**Klebsiella pneumoniae rpsI (Small ribosomal subunit protein uS9)**

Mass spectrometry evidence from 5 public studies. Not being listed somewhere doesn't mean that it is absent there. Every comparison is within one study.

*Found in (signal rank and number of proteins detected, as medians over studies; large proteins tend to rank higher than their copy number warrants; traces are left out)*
cultured cells; #76 of 1700 (5 studies, 10 to 550)

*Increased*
lyophilized vs flash-frozen cell pellets before bead-beating — cultured Klebsiella pneumoniae multi-drug resistant clinical isolate KC32 cells grown in LB broth — 3.4× (n=5)

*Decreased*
PaDBS1R1 (5.8 µmol/L) vs untreated, in sensitive strain — PaDBS1R1-sensitive Klebsiella pneumoniae grown in LB medium — 1.5× (n=3)